# Mus musculus Cacybp, Calcyclin-binding protein [Q9CXW3] (entries 1 to 231 of 462)

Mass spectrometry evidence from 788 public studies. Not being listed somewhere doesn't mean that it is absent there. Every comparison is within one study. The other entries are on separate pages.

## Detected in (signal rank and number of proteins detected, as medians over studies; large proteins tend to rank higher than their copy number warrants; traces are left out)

- spermatocytes | #110 of 7000 (1 study)
- pluripotent stem cells | #220 of 7000 (1 study)
- gastruloids | #190 of 5000 (1 study)
- neocortex | #190 of 5100 (1 study)
- LM3 cells | #200 of 5800 (1 study)
- E0771 cells | #210 of 6000 (1 study)
- spermatogonia | #220 of 5900 (2 studies, 160 to 290)
- CGR8 cells | #230 of 6000 (1 study)
- blood progenitor cells | #270 of 8300 (1 study)
- lung adenocarcinoma cells | #220 of 5500 (1 study)
- embryonic stem cells | #210 of 4900 (26 studies, middle half 150 to 280)
- MutuDC cells | #260 of 6400 (1 study)
- RIL-175 cells | #140 of 1900 (1 study)
- LLC cells | #250 of 5500 (1 study)
- round spermatids | #270 of 6100 (2 studies, 230 to 300)
- head | #270 of 5800 (1 study)
- hematopoietic progenitor cells | #290 of 6600 (1 study)
- Hoxb8-FL cells | #180 of 2600 (1 study)
- cancer-associated fibroblasts | #270 of 5500 (1 study)
- Hoxb8 progenitor cells | #260 of 4800 (1 study)
- Neuro-2a cells | #280 of 5200 (4 studies, 74 to 580)
- Pfa1 cells | #250 of 4100 (1 study)
- embryonic cerebral cortex | #310 of 6200 (2 studies, 190 to 430)
- lymph node T cells | #350 of 7000 (1 study)
- IMG microglial cells | #380 of 7700 (2 studies, 340 to 410)
- C2C12 cells | #340 of 6100 (2 studies, 280 to 400)
- B16 cells | #330 of 5600 (1 study)
- mini-oocytes | #350 of 6000 (1 study)
- CT26 cells | #210 of 2100 (1 study)
- pre-B cells | #260 of 3000 (2 studies, 220 to 290)
- retinal progenitor cells | #330 of 4700 (1 study)
- immortalized bone marrow-derived macrophages | #330 of 4400 (5 studies, 320 to 550)
- BV-2 cells | #390 of 6000 (5 studies, 270 to 500)
- BMA3.1A7 cells | #370 of 5500 (1 study)
- MPC3 cells | #260 of 2500 (1 study)
- embryo head | #440 of 7400 (1 study)
- NSC-34 cells | #410 of 6300 (1 study)
- NCU10K cells | #320 of 3600 (1 study)
- ML-1 cells | #450 of 7000 (1 study)
- activated splenocytes | #390 of 5000 (1 study)
- posterior presomitic mesoderm | #470 of 7400 (1 study)
- preCFU-E bone marrow progenitors | #360 of 4400 (1 study)
- Hepa 1-6 cells | #440 of 6100 (2 studies, 400 to 470)
- pancreatic cancer organoids | #400 of 5100 (1 study)
- pancreatic epithelial cells | #420 of 5400 (1 study)
- somites | #500 of 7500 (1 study)
- peripheral nerve | #320 of 2900 (1 study)
- tenocytes | #460 of 6200 (1 study)
- neuroblastoma tumor | #540 of 8200 (2 studies, 500 to 570)
- NIH-3T3 cells | #390 of 4300 (9 studies, middle half 330 to 580)
- anterior presomitic mesoderm | #520 of 7500 (1 study)
- bone marrow inflammatory monocytes | #490 of 6700 (1 study)
- CLU177 cells | #400 of 4100 (1 study)
- lung fibroblasts | #540 of 7100 (1 study)
- Ba/F3 cells | #450 of 4900 (3 studies, 370 to 480)
- immortalized macrophages | #380 of 3400 (2 studies, 290 to 470)
- thymus | #570 of 7800 (3 studies, 280 to 730)
- activated B cells | #580 of 7800 (2 studies, 480 to 680)
- T-cell blasts | #440 of 4100 (1 study)
- CD8+ T cells | #560 of 6500 (15 studies, middle half 380 to 640)
- RAW264.7 cells (Mus musculus with Streptococcus suis) | #370 of 2800 (1 study)
- spinal cord neural stem cells | #520 of 5400 (1 study)
- cortical cultures | #460 of 4200 (1 study)
- bone marrow pro/pre-B cells | #460 of 4200 (1 study)
- neural stem cells | #430 of 3600 (4 studies, 220 to 980)
- cytotoxic T cells | #580 of 6600 (5 studies, 490 to 690)
- induced regulatory T cells | #440 of 3800 (1 study)
- Pfa1 embryonic fibroblasts | #320 of 1900 (1 study)
- J774A.1 cells | #560 of 5900 (1 study)
- LSK hematopoietic stem and progenitor cells | #280 of 1500 (1 study)
- cortical cultures (Mus musculus with Human alphaherpesvirus 1) | #470 of 4100 (1 study)
- small cell lung cancer cells | #570 of 5700 (1 study)
- KPK cells | #460 of 3700 (1 study)
- lens | #420 of 3100 (2 studies, 360 to 480)
- T cells | #540 of 5100 (4 studies, 350 to 770)
- fetal liver HSPCs | #470 of 3800 (1 study)
- activated T cells | #370 of 2300 (1 study)
- spleen T cells | #450 of 3300 (1 study)
- marginal zone B cells | #540 of 4900 (1 study)
- splenic marginal zone B cells | #550 of 4900 (1 study)
- Th2 cells | #660 of 7200 (2 studies, 660 to 670)
- natural killer cells | #530 of 4600 (2 studies, 480 to 590)
- osteoclasts | #460 of 3400 (1 study)
- peritoneal macrophages | #660 of 6800 (1 study)
- 3T3-L1 adipocytes | #450 of 3000 (1 study)
- preMegE bone marrow progenitors | #540 of 4200 (1 study)
- cultured microglia | #690 of 7000 (1 study)
- renal proximal tubule cells | #380 of 2000 (1 study)
- CD4+ T cells | #680 of 6100 (9 studies, middle half 510 to 880)
- spinal cord macrophages | #800 of 8400 (1 study)
- pericytes | #630 of 5000 (1 study)
- primary myoblasts | #630 of 5000 (2 studies, 440 to 820)
- testis | #640 of 5200 (9 studies, middle half 520 to 780)
- Hoxb8-derived macrophages | #640 of 5100 (2 studies, 480 to 800)
- bone marrow monocytes | #580 of 4100 (1 study)
- Y1 cells | #530 of 3400 (1 study)
- tail tendon | #440 of 2300 (1 study)
- embryo | #680 of 5400 (2 studies, 260 to 1100)
- MEF cells | #660 of 5100 (1 study)
- lens fiber cells | #450 of 2300 (1 study)
- AML12 cells | #610 of 4100 (3 studies, 560 to 710)
- GT1-7 cells | #580 of 3700 (1 study)
- intestinal crypts | #610 of 4100 (1 study)
- ovary | #790 of 6900 (2 studies, 550 to 1000)
- N9 microglia | #760 of 6300 (1 study)
- RAW264.7 cells | #600 of 3800 (6 studies, 280 to 700)
- forearm bone | #780 of 6400 (1 study)
- bEnd.3 cells | #720 of 5300 (2 studies, 700 to 740)
- primary neurons | #950 of 9200 (1 study)
- Th17 cells | #680 of 4600 (2 studies, 290 to 1100)
- neural progenitor cells | #490 of 2400 (3 studies, 290 to 580)
- liver sinusoidal endothelial cells | #820 of 6500 (1 study)
- pelvis | #800 of 6100 (1 study)
- embryonic fibroblasts | #720 of 4800 (26 studies, middle half 540 to 870)
- kidney medullary cells | #680 of 4200 (1 study)
- femur | #820 of 6200 (1 study)
- calvarial osteoblasts | #730 of 4800 (1 study)
- midbrain | #750 of 5100 (1 study)
- cardiac outflow tract | #830 of 6200 (1 study)
- lung tumor-derived cells | #450 of 1800 (1 study)
- mammary tumor cells | #560 of 2800 (2 studies, 200 to 910)
- bone marrow neutrophils | #680 of 4000 (3 studies, 590 to 1100)
- naive CD8+ T cells | #740 of 4700 (2 studies, 430 to 1000)
- spleen | #870 of 6300 (12 studies, middle half 680 to 1100)
- lineage-negative bone marrow cells | #700 of 4000 (1 study)
- AML cells | #830 of 5600 (1 study)
- spleen B cells | #850 of 5900 (2 studies, 820 to 880)
- fibroblasts | #900 of 6400 (2 studies, 550 to 1200)
- muscle satellite cells | #580 of 2700 (1 study)
- cortical neurons | #790 of 4900 (9 studies, middle half 580 to 840)
- B16-F10 cells | #970 of 7400 (1 study)
- alveolar macrophages | #730 of 4000 (1 study)
- Hoxb8-derived neutrophils | #730 of 3900 (1 study)
- brainstem | #830 of 5000 (2 studies, 740 to 920)
- hepatoma cells | #1100 of 8600 (1 study)
- cone photoreceptors | #400 of 1100 (1 study)
- glomeruli | #1200 of 9700 (1 study)
- olfactory bulb | #730 of 3600 (3 studies, 670 to 860)
- calvaria | #820 of 4600 (1 study)
- forebrain | #840 of 4700 (2 studies, 720 to 950)
- forepaw | #720 of 3500 (1 study)
- medial prefrontal cortex | #600 of 2400 (1 study)
- paw skin | #1000 of 6900 (2 studies, 850 to 1200)
- naive CD4+ T cells | #600 of 2300 (2 studies, 590 to 610)
- neural retina | #1000 of 6200 (2 studies, 680 to 1300)
- small intestine | #990 of 6000 (2 studies, 710 to 1300)
- KP-1 cells | #770 of 3600 (1 study)
- jejunum | #950 of 5400 (3 studies, 790 to 1300)
- splenic red pulp macrophages | #1000 of 6400 (1 study)
- pancreatic cancer cells | #1100 of 7100 (1 study)
- gastric epithelial cells | #860 of 4400 (1 study)
- rod photoreceptors | #420 of 1100 (1 study)
- cortical projection neurons | #490 of 1400 (1 study)
- cortical neurons (Mus musculus with West Nile virus) | #910 of 4800 (1 study)
- intestinal organoids | #900 of 4600 (3 studies, 530 to 970)
- ventral tegmental area | #760 of 3200 (1 study)
- back skin | #810 of 3600 (1 study)
- C2C12 myoblasts | #560 of 1700 (1 study)
- γδT17 cells | #1100 of 6100 (1 study)
- MC3T3 cells | #300 of 480 (1 study)
- preosteoclasts | #1000 of 5600 (1 study)
- dorsal root ganglion | #1300 of 7900 (3 studies, 700 to 1400)
- Paneth cells | #970 of 4600 (1 study)
- hematopoietic stem cells | #1000 of 5100 (2 studies, 500 to 1600)
- cortico-hippocampal neurons | #900 of 3800 (1 study)
- spinal cord | #840 of 3300 (5 studies, 810 to 1400)
- C2C12 myotubes | #890 of 3700 (4 studies, 620 to 1700)
- striatum | #1100 of 5100 (9 studies, middle half 900 to 1200)
- skin fibroblasts | #1100 of 5400 (1 study)
- epididymal white adipose tissue | #1000 of 4800 (5 studies, 730 to 1800)
- lung tumor | #1000 of 5000 (2 studies, 760 to 1300)
- prefrontal cortex | #1100 of 5600 (4 studies, 740 to 1800)
- pancreatic islets | #1100 of 5700 (6 studies, 700 to 2000)
- iKras PDAC cells | #1100 of 5100 (1 study)
- frontal cortex | #980 of 4200 (3 studies, 610 to 1700)
- TtT/GF cells | #670 of 2000 (1 study)
- kidney glomerulus | #1500 of 8800 (1 study)
- type II pneumocytes | #630 of 1600 (1 study)
- macrophages | #1200 of 5500 (2 studies, 1100 to 1200)
- hypothalamus | #1000 of 3900 (9 studies, middle half 630 to 1100)
- lung neutrophils | #1000 of 4000 (2 studies, 780 to 1200)
- cardiac endothelial cells | #740 of 2100 (1 study)
- blood myeloid cells | #1200 of 6000 (1 study)
- adipose tissue | #1300 of 6500 (1 study)
- bone marrow | #1100 of 4400 (4 studies, 560 to 1100)
- mIMCD-3 cells | #1200 of 5100 (2 studies, 810 to 1500)
- Paneth cells (Mus musculus with Salmonella enterica) | #1100 of 4600 (1 study)
- corpus callosum | #1200 of 5100 (2 studies, 1100 to 1300)
- blood basophils | #1000 of 3700 (1 study)
- lymph node fibroblastic reticular cells | #860 of 2800 (1 study)
- granulosa cells | #940 of 3200 (1 study)
- reprogrammed hepatocytes | #1000 of 3800 (1 study)
- leukemia stem cells | #1300 of 6100 (2 studies, 510 to 2100)
- brain | #1100 of 4700 (44 studies, middle half 910 to 1500)
- hippocampal neurons | #1400 of 7300 (2 studies, 980 to 1900)
- colonic mucus | #660 of 1500 (1 study)
- cardiomyocytes | #1100 of 3900 (2 studies, 930 to 1200)
- retina | #940 of 3000 (16 studies, middle half 690 to 1100)
- sciatic nerve | #1400 of 6400 (5 studies, 380 to 2000)
- cerebral cortex | #1200 of 4800 (14 studies, middle half 1100 to 1700)
- cerebellum | #1000 of 3600 (11 studies, middle half 950 to 1700)
- visceral adipose tissue | #1400 of 6300 (2 studies, 970 to 1800)
- splenic CD4+ T cells | #720 of 1700 (1 study)
- bone marrow stromal cells | #500 of 800 (1 study)
- bone marrow-derived macrophages | #1200 of 4300 (12 studies, middle half 820 to 1300)
- diaphragm | #1400 of 6100 (1 study)
- hippocampus | #1200 of 4200 (44 studies, middle half 930 to 1500)
- cortical GFP-negative cells | #1100 of 3900 (2 studies, 980 to 1300)
- large intestine | #1600 of 7300 (1 study)
- heart left ventricle | #1300 of 4600 (4 studies, 1100 to 1400)
- morula | #1100 of 3300 (3 studies, 830 to 2200)
- alveolar type 2 cells | #1200 of 3700 (1 study)
- full-grown oocytes | #1200 of 3800 (2 studies, 920 to 1400)
- mixed forebrain culture | #1100 of 3300 (1 study)
- reticulocytes | #850 of 2000 (1 study)
- blastocyst | #1300 of 4300 (4 studies, 940 to 1700)
- forebrain excitatory neurons | #1300 of 4700 (1 study)
- distal colon | #1500 of 6000 (1 study)
- motor cortex | #890 of 2100 (1 study)
- astrocytes | #1600 of 6800 (2 studies, 1500 to 1700)
- ileum | #1200 of 3800 (2 studies, 1100 to 1400)
- quadriceps muscle | #1100 of 3100 (3 studies, 640 to 1900)
- medial forebrain bundle | #750 of 1500 (1 study)
- gonadal adipose tissue | #1600 of 6400 (1 study)
- oocytes | #1200 of 3600 (4 studies, 760 to 1800)
- pancreas | #1600 of 7000 (3 studies, 1300 to 1700)
- proximal colon | #1500 of 5900 (1 study)
- brain endothelial cells | #1400 of 4900 (4 studies, 400 to 1700)
- brown adipose tissue | #1300 of 4300 (11 studies, middle half 1200 to 1400)
- intestine | #1600 of 6000 (4 studies, 950 to 2000)
- prostate | #1100 of 3100 (2 studies, 1100 to 1200)